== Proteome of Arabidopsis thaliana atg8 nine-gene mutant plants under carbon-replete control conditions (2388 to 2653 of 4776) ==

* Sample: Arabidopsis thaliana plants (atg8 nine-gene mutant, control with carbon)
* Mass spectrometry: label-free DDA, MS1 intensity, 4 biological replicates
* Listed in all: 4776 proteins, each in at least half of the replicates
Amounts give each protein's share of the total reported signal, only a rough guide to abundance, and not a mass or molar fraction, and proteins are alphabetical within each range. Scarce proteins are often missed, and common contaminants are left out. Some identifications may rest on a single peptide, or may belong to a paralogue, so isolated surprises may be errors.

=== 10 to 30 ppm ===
* AAC2, ADP,ATP carrier protein 2, mitochondrial
* AAE17, Probable acyl-activating enzyme 17, peroxisomal
* AAP19-1, AP-1 complex subunit sigma-1
* ACLA-2, ATP-citrate synthase alpha chain protein 2
* ADF10, Actin-depolymerizing factor 10
* AHP2, Histidine-containing phosphotransfer protein 2
* AIG2A, Protein AIG2 A
* AIG2LC, AIG2-like protein C
* AIR12, Auxin-induced in root cultures protein 12
* AKR4C9, NADPH-dependent aldo-keto reductase, chloroplastic
* ALDH3F1, Aldehyde dehydrogenase family 3 member F1
* ALY3, THO complex subunit 4C
* ANN4, Annexin D4
* AP2M, AP-2 complex subunit mu
* APG3, Peptide chain release factor APG3, chloroplastic
* APL3, Glucose-1-phosphate adenylyltransferase large subunit 3, chloroplastic
* APR2, 5'-adenylylsulfate reductase 2, chloroplastic
* ARGAH1, Arginase 1, mitochondrial
* ARP4, Actin-related protein 4
* ASA2, Anthranilate synthase alpha subunit 2, chloroplastic
* ASN3, Asparagine synthetase [glutamine-hydrolyzing] 3
* ASP4, Aspartate aminotransferase, cytoplasmic isozyme 2
* At1g03030, (thale cress) hypothetical protein
* AT1G04130.1, tetratricopeptide repeat 2
* At1g09050, Arginine-glutamic acid dipeptide repeat protein
* At1g09870, Multiple inositol polyphosphate phosphatase 1
* At1g12010, 1-aminocyclopropane-1-carboxylate oxidase 3
* At1g12800, S1 domain-containing RBP
* At1g15730, At1g15730/F7H2_7
* At1g22440, Alcohol dehydrogenase-like 2
* At1g26520, CobW C-terminal domain-containing protein
* At1g27090, (thale cress) hypothetical protein
* At1g27530, Ubiquitin-fold modifier-conjugating enzyme 1
* At1g33490, E3 ubiquitin-protein ligase
* At1g36280, Adenylosuccinate lyase
* At1g44820, At1g44820
* At1g51160, Trafficking protein particle complex subunit
* At1g58270, Expressed protein
* At1g60990, Putative transferase At1g60990, chloroplastic
* At1g65820, Glutathione S-transferase 3, mitochondrial
* At1g67130, F-box protein At1g67130
* At1g68300, (thale cress) hypothetical protein
* At1g69030, BSD domain-containing protein
* At1g69250, Uncharacterized protein
* At1g70820, phosphoglucomutase (alpha-D-glucose-1,6-bisphosphate-dependent)
* At1g77330, 1-aminocyclopropane-1-carboxylate oxidase 5
* At2g04650, KONJAC 2
* At2g23120, Expressed protein
* At2g25950, PITH domain protein (DUF1000)
* At2g31060, EMBRYO DEFECTIVE 2785
* AT2G32090.1, Glyoxalase I-Like
* At2g36145, Expressed protein
* At2g43620, Endochitinase At2g43620
* At2g47250, Probable pre-mRNA-splicing factor ATP-dependent RNA helicase DEAH3
* At2g47710, Adenine nucleotide alpha hydrolases-like superfamily protein
* At3g02770, Putative 4-hydroxy-4-methyl-2-oxoglutarate aldolase 1
* At3g02880, Probable inactive receptor kinase At3g02880
* At3g03270, Hypoxia Responsive Universal Stress Protein 1
* At3g04710, tetratricopeptide repeat 10
* AT3G05000.1
* At3g05600, Epoxide hydrolase 1
* At3g09250, Nuclear transport factor 2 (NTF2) family protein
* At3g13160, Small ribosomal subunit protein mS79 (rPPR3b)
* At3g19430, Late embryogenesis abundant protein-related / LEA protein-like protein
* At3g23620, Ribosome production factor 2 homolog
* At3g25150, AT3g25150/MJL12_9
* AT3G28290.1
* At3g44620, acid phosphatase
* At3g47000, Glycosyl hydrolase family protein
* At3g47590, Alpha/beta-Hydrolases superfamily protein
* At3g48470, EMBRYO DEFECTIVE 2423
* At3g50520, Phosphoglycerate mutase-like protein 4
* AT3G55200.1, spliceosome-associated protein 130 a, Arabidopsis thaliana spliceosome-associated protein 130 a
* At3g62010, Metal ion-binding protein
* At3g62110, Polygalacturonase Clade F 10
* At4g02530, Thylakoid lumenal 16.5 kDa protein, chloroplastic
* At4g08960, Serine/threonine-protein phosphatase 2A activator
* At4g14930, (thale cress) hypothetical protein
* At4g17260, L-lactate dehydrogenase
* At4g29690, At4g29690
* At4g31490, Coatomer subunit beta-2
* At4g31530, Relaxation of qH
* At4g31790, Probable diphthine methyl ester synthase
* At4g31810, Small ribosomal subunit protein mS47
* At4g32050, Neurochondrin family protein
* At4g33120, Uncharacterized protein
* At4g34920, Phosphatidylinositol-specific phospholipase C X domain-containing protein
* At4g38370, Phosphoglycerate mutase family protein
* At5g03345, Membrane magnesium transporter
* At5g03430, FAD synthase
* At5g03660, Uncharacterized protein
* At5g04420, Acyl-CoA-binding domain-containing protein
* At5g04885, Uncharacterized protein At5g04885
* At5g10460, At5g10460
* At5g10910, Chloroplast MraW-Like
* At5g11310, Pentatricopeptide repeat-containing protein At5g11310, mitochondrial
* At5g12410, THUMP domain-containing protein
* At5g14540, AT5G14540 protein
* At5g14600, tRNA methyltransferase 61
* At5g16040, At5g16040
* At5g17000, 2-alkenal reductase [NAD(P)(+)]
* At5g19150, ATP-dependent (S)-NAD(P)H-hydrate dehydratase
* At5g22100, Probable RNA 3'-terminal phosphate cyclase-like protein
* At5g24165, (thale cress) hypothetical protein
* At5g25940, Nodulin-like protein
* At5g27990, Pre-rRNA-processing protein TSR2
* At5g38460, Probable dolichyl pyrophosphate Man9GlcNAc2 alpha-1,3-glucosyltransferase
* AT5G43960.1
* At5g48020, 2-oxoglutarate (2OG) and Fe(II)-dependent oxygenase superfamily protein
* At5g52190, At5g52190
* At5g52970, Thylakoid lumenal 15.0 kDa protein 2, chloroplastic
* At5g55530, (thale cress) hypothetical protein
* AT5G57860.2
* At5g61970, Signal recognition particle subunit SRP68
* At5g64180, Tropomyosin
* At5g66470, GTPase ERA-like, chloroplastic
* AT5G66860.1
* B''ALPHA, Serine/threonine protein phosphatase 2A regulatory subunit B''alpha
* BCCP2, Biotin carboxyl carrier protein of acetyl-CoA carboxylase 2, chloroplastic
* BCHC2, BEACH domain-containing protein C2
* BRN1, RNA-binding protein BRN1
* CBF5, H/ACA ribonucleoprotein complex subunit 4
* CDC48E, Cell division control protein 48 homolog E
* CGR2, Probable pectin methylesterase CGR2
* CLC-A, Chloride channel protein CLC-a
* CLPD, Chaperone protein ClpD, chloroplastic
* CML27, Probable calcium-binding protein CML27
* COPT5, Copper transporter 5
* CPK11, Calcium-dependent protein kinase 11
* CURT1B, Protein CURVATURE THYLAKOID 1B, chloroplastic
* CUTA, Protein CutA, chloroplastic
* CXE4, Probable carboxylesterase 4, mitochondrial
* CYP26-2, Peptidyl-prolyl cis-trans isomerase CYP26-2, chloroplastic
* CYP74A, Allene oxide synthase, chloroplastic
* CYP97B3, Cytochrome P450 97B3, chloroplastic
* D14, Strigolactone esterase D14
* DCI1, Delta(3,5)-Delta(2,4)-dienoyl-CoA isomerase, peroxisomal
* DRT102, DNA damage-repair/toleration protein DRT102
* ECI2, Enoyl-CoA delta isomerase 2, peroxisomal
* EIF2A, Eukaryotic translation initiation factor 2 subunit alpha
* EIF4E1, Eukaryotic translation initiation factor 4E-1
* EMB2369, Leucine--tRNA ligase, chloroplastic/mitochondrial
* EMB2761, Threonine--tRNA ligase, chloroplastic/mitochondrial 2
* EML, Embryogenesis-like protein
* ENODL13, Early nodulin-like protein 13
* ENP1, Bystin
* ERD15, Protein EARLY RESPONSIVE TO DEHYDRATION 15
* ETFB, Electron transfer flavoprotein subunit beta, mitochondrial
* FDC2, Ferredoxin C 2, chloroplastic
* FKBP15-1, Peptidyl-prolyl cis-trans isomerase FKBP15-1
* FLA9, Fasciclin-like arabinogalactan protein 9
* FLN1, Fructokinase-like 1, chloroplastic
* FPP7, Filament-like plant protein 7
* FTRA1, Ferredoxin-thioredoxin reductase subunit A1, chloroplastic
* FTSH2, ATP-dependent zinc metalloprotease FTSH 2, chloroplastic
* GASA14, Gibberellin-regulated protein 14
* GATC, Glutamyl-tRNA(Gln) amidotransferase subunit C, chloroplastic/mitochondrial
* GAUT9, Probable galacturonosyltransferase 9
* GDPD5, Glycerophosphodiester phosphodiesterase GDPD5
* GET3B, ATPase GET3B
* GGCT2;3, Gamma-glutamylcyclotransferase 2-3
* GLX2-4, Probable hydroxyacylglutathione hydrolase 2, chloroplastic
* GOS12, Golgi SNAP receptor complex member 1-2
* HAT, Zinc finger BED domain-containing protein DAYSLEEPER
* HHL1, Protein HHL1, chloroplastic
* HISN7, Bifunctional phosphatase IMPL2, chloroplastic
* IGMT1, Indole glucosinolate O-methyltransferase 1
* IMPA4, Importin subunit alpha-4
* IMPA6, Importin subunit alpha-6
* INVE, Alkaline/neutral invertase E, chloroplastic
* IPMS2, 2-isopropylmalate synthase 2, chloroplastic
* ISU1, Iron-sulfur cluster assembly protein 1
* KEA2, K(+) efflux antiporter 2, chloroplastic
* KTI1, Kunitz trypsin inhibitor 1
* LSF1, Phosphoglucan phosphatase LSF1, chloroplastic
* LSG1-2, GTPase LSG1-2
* LYM3, LysM domain-containing GPI-anchored protein 3
* MAGO, Protein mago nashi homolog
* MDAR4, Monodehydroascorbate reductase 4, peroxisomal
* MES7, Methylesterase 7
* MOCS2, Molybdopterin synthase catalytic subunit
* MORF2, Multiple organellar RNA editing factor 2, chloroplastic
* MORF9, Multiple organellar RNA editing factor 9, chloroplastic
* MOS14, Transportin MOS14
* MPPalpha2, Probable mitochondrial-processing peptidase subunit alpha-2, chloroplastic/mitochondrial
* MSBP1, Membrane steroid-binding protein 1
* MURE, UDP-N-acetylmuramoyl-L-alanyl-D-glutamate--2,6-diaminopimelate ligase MurE homolog, chloroplastic
* NCA1, Protein NCA1
* NIFU5, NifU-like protein 5, mitochondrial
* NRPB11, DNA-directed RNA polymerases II, IV and V subunit 11
* NRPB2, DNA-directed RNA polymerase II subunit 2
* NRPB3, DNA-directed RNA polymerases II, IV and V subunit 3
* OBGL, GTP-binding protein OBGC, chloroplastic
* ORP3B, Oxysterol-binding protein-related protein 3B
* P4H2, Prolyl 4-hydroxylase 2
* PDE338, Protein PIGMENT DEFECTIVE 338, chloroplastic
* PER17, Peroxidase 17
* PER21, Peroxidase 21
* PEX14, Peroxisomal membrane protein PEX14
* PEX7, Peroxisome biogenesis protein 7
* PHB1, Prohibitin-1, mitochondrial
* PHYB, Phytochrome B
* PIP2-7, Aquaporin PIP2-7
* PLAT2, PLAT domain-containing protein 2
* PME44, Probable pectinesterase/pectinesterase inhibitor 44
* PME67, Probable pectinesterase 67
* PMI1, Protein PLASTID MOVEMENT IMPAIRED 1
* PP2AB2, Serine/threonine protein phosphatase 2A 55 kDa regulatory subunit B beta isoform
* PPD4, PsbP domain-containing protein 4, chloroplastic
* PPT1, Phosphoenolpyruvate/phosphate translocator 1, chloroplastic
* PRP19B, Pre-mRNA-processing factor 19 homolog 2
* PSP, Phosphoserine phosphatase, chloroplastic
* PTAC2, Pentatricopeptide repeat-containing protein At1g74850, chloroplastic
* PTAC5, Protein disulfide isomerase pTAC5, chloroplastic
* PUMY, Pseudouridine-5'-phosphate glycosidase
* PUX1, Plant UBX domain-containing protein 1
* PUX8, Plant UBX domain-containing protein 8
* QCR6-1, Cytochrome b-c1 complex subunit 6-1, mitochondrial
* RABA5C, Ras-related protein RABA5c
* RABD2C, Ras-related protein RABD2c
* RABE1A, Ras-related protein RABE1a
* RABG3A, Ras-related protein RABG3a
* RAD23A, Probable ubiquitin receptor RAD23a
* RER3, Protein RETICULATA-RELATED 3, chloroplastic
* RH50, DEAD-box ATP-dependent RNA helicase 50
* RIN1, RuvB-like protein 1
* RNS2, Ribonuclease 2
* RPA2A, Replication protein A 32 kDa subunit A
* RPL12C, Large ribosomal subunit protein uL11x
* RPL39A, Large ribosomal subunit protein eL39z/eL39x
* RPL39B, Large ribosomal subunit protein eL39y
* RPN8B, 26S proteasome non-ATPase regulatory subunit 7 homolog B
* RPS11B, Small ribosomal subunit protein uS17y
* SDH7A, Succinate dehydrogenase subunit 7A, mitochondrial
* SEC23A, Protein transport protein SEC23 A
* SHM2, Serine hydroxymethyltransferase 2, mitochondrial
* SKP1B, SKP1-like protein 1B
* SMD3B, Small nuclear ribonucleoprotein SmD3b
* SMT1, Cycloartenol-C-24-methyltransferase
* SNX1, Sorting nexin 1
* SPMS, Spermine synthase
* SRP9, Signal recognition particle 9 kDa protein
* SSL8, Protein STRICTOSIDINE SYNTHASE-LIKE 8
* SYNC3, Asparagine--tRNA ligase, cytoplasmic 3
* TADA, tRNA(adenine(34)) deaminase, chloroplastic
* TDX, TPR repeat-containing thioredoxin TDX
* TENA_E, Bifunctional TENA-E protein
* TFCB, Tubulin-folding cofactor B
* TIM22-2, Chloroplastic import inner membrane translocase subunit TIM22-2
* TOC33, Translocase of chloroplast 33, chloroplastic
* TOM20-2, Mitochondrial import receptor subunit TOM20-2
* TOPP8, Serine/threonine-protein phosphatase PP1 isozyme 8
* TRM9, tRNA (carboxymethyluridine(34)-5-O)-methyltransferase
* TRX2, Thioredoxin H2
* TRX4, Thioredoxin H4
* TRZ2, tRNase Z TRZ2, chloroplastic
* TSB2, Tryptophan synthase beta chain 2, chloroplastic
* TTL, Uric acid degradation bifunctional protein TTL
* TUBB1, Tubulin beta-1 chain
* U2A', U2 small nuclear ribonucleoprotein A'
* UGT73B2, UDP-glucosyl transferase 73B2
* UPF1, Regulator of nonsense transcripts 1 homolog
* VAC14, Protein VAC14 homolog
* VPS51, Vacuolar protein sorting-associated protein 51 homolog
* VSR1, Vacuolar-sorting receptor 1
* VTC4, Inositol-phosphate phosphatase